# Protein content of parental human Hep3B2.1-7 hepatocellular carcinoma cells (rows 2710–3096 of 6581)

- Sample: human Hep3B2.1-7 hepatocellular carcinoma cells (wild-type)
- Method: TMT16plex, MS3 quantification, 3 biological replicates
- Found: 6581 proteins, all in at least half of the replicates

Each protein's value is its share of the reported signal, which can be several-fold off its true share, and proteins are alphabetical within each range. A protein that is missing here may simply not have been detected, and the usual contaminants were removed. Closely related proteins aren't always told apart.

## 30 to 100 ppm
gene	protein name
AACS	Acetoacetyl-CoA synthetase
ABCF3	ATP-binding cassette sub-family F member 3
ABHD16A	Phosphatidylserine lipase ABHD16A
ACOT7	Cytosolic acyl coenzyme A thioester hydrolase
ADAM9	Disintegrin and metalloproteinase domain-containing protein 9
ADISSP	Adipose-secreted signaling protein
ADK	Adenosine kinase
ADPGK	ADP-dependent glucokinase
ADRM1	Proteasomal ubiquitin receptor ADRM1
AFG2A	ATPase family gene 2 protein homolog A
ALG2	Alpha-1,3/1,6-mannosyltransferase ALG2
AMT	Aminomethyltransferase, mitochondrial
AP1S1	AP-1 complex subunit sigma-1A
APIP	Methylthioribulose-1-phosphate dehydratase
ARFGAP3	ADP-ribosylation factor GTPase-activating protein 3
ARID1B	AT-rich interactive domain-containing protein 1B
ATG16L1	Autophagy-related protein 16-1
ATOX1	Copper transport protein ATOX1
ATP5F1D	ATP synthase F(1) complex subunit delta, mitochondrial
B2M	Beta-2-microglobulin
B4GAT1	Beta-1,4-glucuronyltransferase 1
BABAM2	BRISC and BRCA1-A complex member 2
BICD2	Protein bicaudal D homolog 2
BID	BH3-interacting domain death agonist
BOLA3	BolA-like protein 3
BTF3L4	Transcription factor BTF3 homolog 4
C2CD5	C2 domain-containing protein 5
CBFB	Core-binding factor subunit beta
CCDC22	Coiled-coil domain-containing protein 22
CD151	CD151 antigen
CD59	CD59 glycoprotein
CDC40	Pre-mRNA-processing factor 17
CDC42BPB	Serine/threonine-protein kinase MRCK beta
CDK6	Cyclin-dependent kinase 6
CDK9	Cyclin-dependent kinase 9
CDKAL1	Threonylcarbamoyladenosine tRNA methylthiotransferase
CDKN2AIP	CDKN2A-interacting protein
CEP55	Centrosomal protein of 55 kDa
CFDP1	Craniofacial development protein 1
CHCHD6	MICOS complex subunit MIC25
CHD2	Chromodomain-helicase-DNA-binding protein 2
CHLSN	Protein cholesin
CHMP3	Charged multivesicular body protein 3
CHP1	Calcineurin B homologous protein 1
CISD2	CDGSH iron-sulfur domain-containing protein 2
CNOT10	CCR4-NOT transcription complex subunit 10
CNOT3	CCR4-NOT transcription complex subunit 3
CNPY4	Protein canopy homolog 4
CNTNAP1	Contactin-associated protein 1
COIL	Coilin
COPZ1	Coatomer subunit zeta-1
COQ6	Ubiquinone biosynthesis monooxygenase COQ6, mitochondrial
CORO1A	Coronin-1A
CORO7	Coronin-7
CPA4	Carboxypeptidase A4
CRELD2	Protein disulfide isomerase CRELD2
CRIP2	Cysteine-rich protein 2
CRTAP	Cartilage-associated protein
CTSZ	Cathepsin Z
CWC22	Pre-mRNA-splicing factor CWC22 homolog
CWF19L1	CWF19-like protein 1
CYB5B	Cytochrome b5 type B
CYC1	Cytochrome c1, heme protein, mitochondrial
DAGLB	Diacylglycerol lipase-beta
DAPK3	Death-associated protein kinase 3
DBT	Lipoamide acyltransferase component of branched-chain alpha-keto acid dehydrogenase complex, mitochondrial
DCP1A	mRNA-decapping enzyme 1A
DCPS	m7GpppX diphosphatase
DCTN4	Dynactin subunit 4
DDI2	Protein DDI1 homolog 2
DDX28	Probable ATP-dependent RNA helicase DDX28
DFFA	DNA fragmentation factor subunit alpha
DHCR7	7-dehydrocholesterol reductase
DIMT1	Dimethyladenosine transferase
DNAJC17	DnaJ homolog subfamily C member 17
DNAJC2	DnaJ homolog subfamily C member 2
DRG2	Developmentally-regulated GTP-binding protein 2
DVL2	Segment polarity protein dishevelled homolog DVL-2
EED	Polycomb protein EED
EEF1A2	Elongation factor 1-alpha 2
EEPD1	Endonuclease/exonuclease/phosphatase family domain-containing protein 1
EFHD2	EF-hand domain-containing protein D2
EFL1	Elongation factor-like GTPase 1
EHD2	EH domain-containing protein 2
EIF2AK2	Interferon-induced, double-stranded RNA-activated protein kinase
EIF2B4	Translation initiation factor eIF2B subunit delta
EIF4ENIF1	Eukaryotic translation initiation factor 4E transporter
ELP2	Elongator complex protein 2
ENOPH1	Enolase-phosphatase E1
ENPP4	Bis(5'-adenosyl)-triphosphatase ENPP4
ENTPD5	Nucleoside diphosphate phosphatase ENTPD5
ERBB2	Receptor tyrosine-protein kinase erbB-2
ERLEC1	Endoplasmic reticulum lectin 1
ESRP1	Epithelial splicing regulatory protein 1
EXOC1	Exocyst complex component 1
EXOSC9	Exosome complex component RRP45
FADS2	Acyl-CoA 6-desaturase
FAM107B	Protein FAM107B
FAM3C	Protein FAM3C
FANCD2	Fanconi anemia group D2 protein
FANCI	Fanconi anemia group I protein
FIBP	Acidic fibroblast growth factor intracellular-binding protein
FKBP1A	Peptidyl-prolyl cis-trans isomerase FKBP1A
FOXRED1	FAD-dependent oxidoreductase domain-containing protein 1
FRMD8	FERM domain-containing protein 8
FYCO1	FYVE and coiled-coil domain-containing protein 1
GAMT	Guanidinoacetate N-methyltransferase
GDAP2	Ganglioside-induced differentiation-associated protein 2
GGA3	ADP-ribosylation factor-binding protein GGA3
GIT1	ARF GTPase-activating protein GIT1
GIT2	ARF GTPase-activating protein GIT2
GLIPR2	Golgi-associated plant pathogenesis-related protein 1
GLYR1	Cytokine-like nuclear factor N-PAC
GMPPB	Mannose-1-phosphate guanylyltransferase catalytic subunit beta
GNA11	Guanine nucleotide-binding protein subunit alpha-11
GOPC	Golgi-associated PDZ and coiled-coil motif-containing protein
GPATCH4	G patch domain-containing protein 4
GRWD1	Glutamate-rich WD repeat-containing protein 1
GSDMD	Gasdermin-D
GSDME	Gasdermin-E
GSK3A	Glycogen synthase kinase-3 alpha
GUF1	Translation factor GUF1, mitochondrial
GYS1	Glycogen [starch] synthase, muscle
HACL1	2-hydroxyacyl-CoA lyase 1
HAGH	Hydroxyacylglutathione hydrolase, mitochondrial
HDGFL3	Hepatoma-derived growth factor-related protein 3
HDHD3	Haloacid dehalogenase-like hydrolase domain-containing protein 3
HERC2	E3 ubiquitin-protein ligase HERC2
HGD	Homogentisate 1,2-dioxygenase
HIP1R	Huntingtin-interacting protein 1-related protein
HLA-A	HLA class I histocompatibility antigen, A alpha chain
HSP90AB4P	Putative heat shock protein HSP 90-beta 4
HSPA14	Heat shock 70 kDa protein 14
HSPBP1	Hsp70-binding protein 1
HTRA2	Serine protease HTRA2, mitochondrial
IDI1	Isopentenyl-diphosphate Delta-isomerase 1
IMP4	U3 small nucleolar ribonucleoprotein protein IMP4
INPPL1	Phosphatidylinositol 3,4,5-trisphosphate 5-phosphatase 2
INTS4	Integrator complex subunit 4
IST1	IST1 homolog
ISY1	Pre-mRNA-splicing factor ISY1 homolog
ITCH	E3 ubiquitin-protein ligase Itchy homolog
KGD4	Alpha-ketoglutarate dehydrogenase component 4
KIF22	Kinesin-like protein KIF22
KIF3A	Kinesin-like protein KIF3A
KNOP1	Lysine-rich nucleolar protein 1
KPNA3	Importin subunit alpha-4
KPNA4	Importin subunit alpha-3
L3HYPDH	Trans-3-hydroxy-L-proline dehydratase
LANCL2	LanC-like protein 2
LCMT1	Leucine carboxyl methyltransferase 1
LIAT1	Protein LIAT1
LIG1	DNA ligase 1
LMF2	Lipase maturation factor 2
LNPEP	Leucyl-cystinyl aminopeptidase
LRSAM1	E3 ubiquitin-protein ligase LRSAM1
LSM8	U6 snRNA-associated Sm-like protein LSm8
LTV1	Protein LTV1 homolog
LYPLA1	Acyl-protein thioesterase 1
MAGI1	Membrane-associated guanylate kinase, WW and PDZ domain-containing protein 1
MAP2	Microtubule-associated protein 2
MBD2	Methyl-CpG-binding domain protein 2
MCU	Calcium uniporter protein, mitochondrial
MFAP1	Microfibrillar-associated protein 1
MFN2	Mitofusin-2
MGA	MAX gene-associated protein
MGAT1	Alpha-1,3-mannosyl-glycoprotein 2-beta-N-acetylglucosaminyltransferase
MGME1	Mitochondrial genome maintenance exonuclease 1
MICU1	Calcium uptake protein 1, mitochondrial
MIF	Macrophage migration inhibitory factor
MIOS	GATOR2 complex protein MIOS
MMAB	Corrinoid adenosyltransferase MMAB
MME	Neprilysin
MMTAG2	Multiple myeloma tumor-associated protein 2
MORF4L1	Mortality factor 4-like protein 1
MPDZ	Multiple PDZ domain protein
MRPL28	Large ribosomal subunit protein bL28m
MRPL30	Large ribosomal subunit protein uL30m
MRPL43	Large ribosomal subunit protein mL43
MRPL55	Large ribosomal subunit protein mL55
MRPL58	Large ribosomal subunit protein mL62
MRPS15	Small ribosomal subunit protein uS15m
MRPS28	Small ribosomal subunit protein bS1m
MTCH1	Mitochondrial carrier homolog 1
MTIF2	Translation initiation factor IF-2, mitochondrial
MTR	Methionine synthase
MVD	Diphosphomevalonate decarboxylase
MYL6B	Myosin light chain 6B
NAGLU	Alpha-N-acetylglucosaminidase
NARS2	Asparaginyl-tRNA synthetase
NCAPG2	Condensin-2 complex subunit G2
NCK1	SH2/SH3 adapter protein NCK1
NCK2	Cytoplasmic protein NCK2
NCSTN	Nicastrin
NDC80	Kinetochore protein NDC80 homolog
NDUFA13	NADH dehydrogenase [ubiquinone] 1 alpha subcomplex subunit 13
NDUFA8	NADH dehydrogenase [ubiquinone] 1 alpha subcomplex subunit 8
NDUFS6	NADH dehydrogenase [ubiquinone] iron-sulfur protein 6, mitochondrial
NEDD4L	E3 ubiquitin-protein ligase NEDD4-like
NENF	Neudesin
NGEF	Ephexin-1
NME3	Nucleoside diphosphate kinase 3
NOB1	RNA-binding protein NOB1
NOL9	Polynucleotide 5'-hydroxyl-kinase NOL9
NOP10	H/ACA ribonucleoprotein complex subunit 3
NSD2	Histone-lysine N-methyltransferase NSD2
NSMCE2	E3 SUMO-protein ligase NSE2
NT5C3A	Cytosolic 5'-nucleotidase 3A
NT5E	5'-nucleotidase
NUP35	Nucleoporin NUP35
NUP62	Nuclear pore glycoprotein p62
ODR4	Protein odr-4 homolog
OGFR	Opioid growth factor receptor
ORC4	Origin recognition complex subunit 4
OSBPL9	Oxysterol-binding protein-related protein 9
PAH	Phenylalanine-4-hydroxylase
PAK4	Serine/threonine-protein kinase PAK 4
PAPOLA	Poly(A) polymerase alpha
PDCL3	Phosducin-like protein 3
PDE1C	Dual specificity calcium/calmodulin-dependent 3',5'-cyclic nucleotide phosphodiesterase 1C
PEX16	Peroxisomal membrane protein PEX16
PFKFB2	6-phosphofructo-2-kinase/fructose-2,6-bisphosphatase 2
PFN2	Profilin-2
PGGT1B	Geranylgeranyl transferase type-1 subunit beta
PGRMC1	Membrane-associated progesterone receptor component 1
PGRMC2	Membrane-associated progesterone receptor component 2
PHAX	Phosphorylated adapter RNA export protein
PHF14	PHD finger protein 14
PHLDB1	Pleckstrin homology-like domain family B member 1
PHRF1	PHD and RING finger domain-containing protein 1
PI4K2A	Phosphatidylinositol 4-kinase type 2-alpha
PIP4K2C	Phosphatidylinositol 5-phosphate 4-kinase type-2 gamma
PIR	Pirin
PITPNA	Phosphatidylinositol transfer protein alpha isoform
PLEKHA6	Pleckstrin homology domain-containing family A member 6
PM20D2	Xaa-Arg dipeptidase
PMM2	Phosphomannomutase 2
PNO1	RNA-binding protein PNO1
POGLUT1	Protein O-glucosyltransferase 1
POLR1B	DNA-directed RNA polymerase I subunit RPA2
POLR2I	DNA-directed RNA polymerase II subunit RPB9
POLR3A	DNA-directed RNA polymerase III subunit RPC1
PPIP5K2	Inositol hexakisphosphate and diphosphoinositol-pentakisphosphate kinase 2
PPM1F	Protein phosphatase 1F
PPME1	Protein phosphatase methylesterase 1
PPP2R1B	Serine/threonine-protein phosphatase 2A 65 kDa regulatory subunit A beta isoform
PPP2R5A	Serine/threonine-protein phosphatase 2A 56 kDa regulatory subunit alpha isoform
PPP4R2	Serine/threonine-protein phosphatase 4 regulatory subunit 2
PQBP1	Polyglutamine-binding protein 1
PRC1	Protein regulator of cytokinesis 1
PRIM1	DNA primase small subunit
PRKACA	cAMP-dependent protein kinase catalytic subunit alpha
PRKCA	Protein kinase C alpha type
PRPF38A	Pre-mRNA-splicing factor 38A
PRPSAP1	Phosphoribosyl pyrophosphate synthase-associated protein 1
PRR36	Proline-rich protein 36
PRRC1	Protein PRRC1
PSMD10	26S proteasome non-ATPase regulatory subunit 10
PTPA	Serine/threonine-protein phosphatase 2A activator
PUS1	Pseudouridylate synthase 1 homolog
PWP1	Periodic tryptophan protein 1 homolog
RAB10	Ras-related protein Rab-10
RAB34	Ras-related protein Rab-34
RABGEF1	Rab5 GDP/GTP exchange factor
RASAL2	Ras GTPase-activating protein nGAP
RBBP5	Retinoblastoma-binding protein 5
RBPJ	Recombining binding protein suppressor of hairless
RELN	Reelin
REPIN1	DNA-binding protein REPIN1
REPS1	RalBP1-associated Eps domain-containing protein 1
RHEB	GTP-binding protein Rheb
RHOT1	Mitochondrial Rho GTPase 1
RHOT2	Mitochondrial Rho GTPase 2
RICTOR	Rapamycin-insensitive companion of mTOR
RIOX2	Ribosomal oxygenase 2
RIPOR1	Rho family-interacting cell polarization regulator 1
RMC1	Regulator of MON1-CCZ1 complex
RNF114	E3 ubiquitin-protein ligase RNF114
RNF214	RING finger protein 214
RNMT	mRNA cap guanine-N(7) methyltransferase
ROCK1	Rho-associated protein kinase 1
RPA2	Replication protein A 32 kDa subunit
RPE	Ribulose-phosphate 3-epimerase
RPL36	Large ribosomal subunit protein eL36
RPP30	Ribonuclease P protein subunit p30
RPS6KA1	Ribosomal protein S6 kinase alpha-1
RTN3	Reticulon-3
S100A16	Protein S100-A16
SCO2	Protein SCO2 homolog, mitochondrial
SDAD1	Protein SDA1 homolog
SDC4	Syndecan-4
SDCBP	Syntenin-1
SDHB	Succinate dehydrogenase [ubiquinone] iron-sulfur subunit, mitochondrial
SECISBP2	Selenocysteine insertion sequence-binding protein 2
SELENOT	Thioredoxin reductase-like selenoprotein T
SERPINF1	Pigment epithelium-derived factor
SHPK	Sedoheptulokinase
SLC12A7	Solute carrier family 12 member 7
SLC38A1	Sodium-coupled neutral amino acid symporter 1
SLC38A10	Solute carrier family 38 member 10
SLC39A14	Metal cation symporter ZIP14
SLMAP	Sarcolemmal membrane-associated protein
SMAD5	Mothers against decapentaplegic homolog 5
SMARCAL1	SWI/SNF-related matrix-associated actin-dependent regulator of chromatin subfamily A-like protein 1
SMG8	Nonsense-mediated mRNA decay factor SMG8
SNRPA	U1 small nuclear ribonucleoprotein A
SNX27	Sorting nexin-27
SORBS1	Sorbin and SH3 domain-containing protein 1
SORBS3	Vinexin
SORT1	Sortilin
SPIN1	Spindlin-1
SRGAP2	SLIT-ROBO Rho GTPase-activating protein 2
SSR3	Translocon-associated protein subunit gamma
STAM	Signal transducing adapter molecule 1
STAMBP	STAM-binding protein
STAP2	Signal-transducing adaptor protein 2
STRBP	Spermatid perinuclear RNA-binding protein
SULT1A1	Sulfotransferase 1A1
SUOX	Sulfite oxidase, mitochondrial
SYNRG	Synergin gamma
TAB1	TGF-beta-activated kinase 1 and MAP3K7-binding protein 1
TACO1	Translational activator of cytochrome c oxidase 1
TAF9	Transcription initiation factor TFIID subunit 9
TAX1BP1	Tax1-binding protein 1
TBC1D13	TBC1 domain family member 13
TBK1	Serine/threonine-protein kinase TBK1
TBL1XR1	F-box-like/WD repeat-containing protein TBL1XR1
TGOLN2	Trans-Golgi network integral membrane protein 2
THEM6	Protein THEM6
THOC7	THO complex subunit 7
TIA1	Cytotoxic granule associated RNA binding protein TIA1
TIMM9	Mitochondrial import inner membrane translocase subunit Tim9
TM9SF3	Transmembrane 9 superfamily member 3
TMED9	Transmembrane emp24 domain-containing protein 9
TMEM87A	Transmembrane protein 87A
TMTC3	Protein O-mannosyl-transferase TMTC3
TMX3	Protein disulfide-isomerase TMX3
TP53BP2	Apoptosis-stimulating of p53 protein 2
TPST1	Protein-tyrosine sulfotransferase 1
TRAPPC8	Trafficking protein particle complex subunit 8
TRIM56	E3 ubiquitin-protein ligase TRIM56
TSG101	Tumor susceptibility gene 101 protein
TSSC4	U5 small nuclear ribonucleoprotein TSSC4
TTK	Dual specificity protein kinase TTK
TUBB3	Tubulin beta-3 chain
TUBB6	Tubulin beta-6 chain
TUBGCP3	Gamma-tubulin complex component 3
TWF2	Twinfilin-2
TXLNG	Gamma-taxilin
UBA5	Ubiquitin-like modifier-activating enzyme 5
UBAP2	Ubiquitin-associated protein 2
UBASH3B	Ubiquitin-associated and SH3 domain-containing protein B
UBE2Q1	Ubiquitin-conjugating enzyme E2 Q1
UBE3C	Ubiquitin-protein ligase E3C
UBLCP1	Ubiquitin-like domain-containing CTD phosphatase 1
UBXN7	UBX domain-containing protein 7
UNG	Uracil-DNA glycosylase
USP15	Ubiquitin carboxyl-terminal hydrolase 15
USP19	Ubiquitin carboxyl-terminal hydrolase 19
USP34	Ubiquitin carboxyl-terminal hydrolase 34
USP8	Ubiquitin carboxyl-terminal hydrolase 8
UTP18	U3 small nucleolar RNA-associated protein 18 homolog
VAMP8	Vesicle-associated membrane protein 8
VCPIP1	Deubiquitinating protein VCPIP1
VPS28	Vacuolar protein sorting-associated protein 28 homolog
VPS4A	Vacuolar protein sorting-associated protein 4A
WASHC5	WASH complex subunit 5
WASL	Actin nucleation-promoting factor WASL
WDR6	tRNA (34-2'-O)-methyltransferase regulator WDR6
WDR75	WD repeat-containing protein 75
WIPF2	WAS/WASL-interacting protein family member 2
WIPI2	WD repeat domain phosphoinositide-interacting protein 2
WTAP	Pre-mRNA-splicing regulator WTAP
XPNPEP3	Xaa-Pro aminopeptidase 3
XXYLT1	Xyloside xylosyltransferase 1
YAP1	Transcriptional coactivator YAP1
YJU2	Splicing factor YJU2
YTHDC2	3'-5' RNA helicase YTHDC2
ZC3H7B	Zinc finger CCCH domain-containing protein 7B
ZFP36L1	mRNA decay activator protein ZFP36L1
ZFP91	E3 ubiquitin-protein ligase ZFP91
ZFPL1	Zinc finger protein-like 1
ZNF24	Zinc finger protein 24
ZNF316	Zinc finger protein 316
ZNF830	Zinc finger protein 830
ZPR1	Zinc finger protein ZPR1
ZRANB2	Zinc finger Ran-binding domain-containing protein 2